== Acyp1 (Acylphosphatase) in Rattus norvegicus ==

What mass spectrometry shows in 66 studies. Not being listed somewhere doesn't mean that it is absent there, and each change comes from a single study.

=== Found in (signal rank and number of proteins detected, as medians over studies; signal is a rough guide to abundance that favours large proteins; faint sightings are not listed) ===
spermatocytes — #120 of 4300 (1 study)
spermatids — #140 of 4200 (1 study)
testis — #260 of 4400 (2 studies, 190 to 330)
PC12 cells — #350 of 3700 (2 studies, 180 to 520)
cultured neuronal cells — #640 of 6300 (1 study)
Sertoli cells — #540 of 4400 (1 study)
cerebral cortex — #520 of 3900 (1 study)
heart left ventricle — #810 of 3300 (4 studies, 490 to 1000)
INS-1E cells — #1400 of 10000 (1 study)
oligodendrocyte precursor cells — #840 of 3400 (1 study)
trigeminal ganglion — #1000 of 4800 (1 study)
frontal cortex — #1200 of 5800 (2 studies, 920 to 1400)
heart — #1000 of 4300 (8 studies, middle half 960 to 1200)
right atrium — #1200 of 5700 (1 study)
left atrium — #1200 of 5600 (1 study)
thymus — #1100 of 3800 (1 study)
left ventricle — #1300 of 5400 (1 study)
lung — #1600 of 7600 (2 studies, 1600 to 1700)
cerebellum molecular layer — #1400 of 5100 (1 study)
plantaris muscle — #660 of 1100 (1 study)
right ventricle — #1500 of 5300 (1 study)
bronchoalveolar lavage fluid — #680 of 1100 (1 study)
primitive heart tube — #1800 of 7100 (1 study)
kidney — #1600 of 5100 (3 studies, 1500 to 1700)
visual cortex — #1000 of 1900 (1 study)
hippocampus — #1600 of 4800 (7 studies, 1300 to 2700)
skeletal muscle — #1400 of 3400 (1 study)
heart primordium — #2000 of 7200 (1 study)
cerebellar white matter — #1700 of 4900 (1 study)
brain — #1600 of 3000 (4 studies, 1100 to 1700)
cardiomyocytes — #1900 of 4000 (3 studies, 1300 to 1900)
kidney tubules — #2300 of 5900 (1 study)
spinal cord — #2500 of 6700 (2 studies, 1800 to 3100)
neurointermediate lobe of pituitary — #2600 of 7400 (2 studies, 2400 to 2700)
cortical neurons — #1800 of 3300 (2 studies, 690 to 2900)
prostate — #2000 of 3900 (1 study)
INS-1 cells — #2200 of 4600 (1 study)
glomerulus — #2500 of 6200 (1 study)
medial amygdala — #2200 of 4500 (1 study)
astrocytes — #2000 of 3700 (1 study)
liver — #2200 of 4300 (4 studies, 1800 to 4700)
neocortex — #2000 of 3300 (1 study)
medial prefrontal cortex — #2500 of 4500 (1 study)
submandibular gland — #2700 of 4700 (1 study)
bone marrow mesenchymal stromal cells — #3500 of 7300 (1 study)
atrial cardiomyocytes — #3000 of 4400 (1 study)
NR8383 cells — #4000 of 6000 (1 study)

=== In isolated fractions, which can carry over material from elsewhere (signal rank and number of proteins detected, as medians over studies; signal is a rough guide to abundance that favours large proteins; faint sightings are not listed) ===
INS-1E cells, cytoplasm — #600 of 6800 (1 study)
cultured neuronal cells, culture medium — #760 of 2900 (1 study)
frontal cortex, synaptosomes — #1500 of 6700 (1 study)

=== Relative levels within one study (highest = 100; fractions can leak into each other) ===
testis 100, kidney 12, skeletal muscle 12, lung 10
fractions of INS-1E cells: cytoplasm 100, whole 26, membranes 1, nucleus 1

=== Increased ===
7-day myotubes vs undifferentiated myoblasts, in membrane-enriched fraction of rat L6 myoblast cell line differentiated into myotubes: 1.5x (n=3)

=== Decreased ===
bile acid diet (1% w/w, 10 days) vs control diet, in colonic epithelial cells isolated from male Wistar Munich rats: 1.3x (n=5)

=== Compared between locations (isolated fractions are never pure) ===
cardiac fibroblasts vs cardiomyocytes, in Rattus norvegicus: 1.6x lower (n=3)
defect callus with scaffold vs contralateral bone, diabetic rats, 21 days, in femoral bone tissue of rats: 1.3x higher (n=4)
cytoplasm vs total lysate, in Rattus norvegicus INS-1E cells: 2.6x higher (n=3)
membrane fraction vs total lysate, in Rattus norvegicus INS-1E cells: 27x lower (n=3)
nucleus vs total lysate, in Rattus norvegicus INS-1E cells: 57x lower (n=3)
testis vs kidney, in Rattus norvegicus: 8.5x higher (n=4)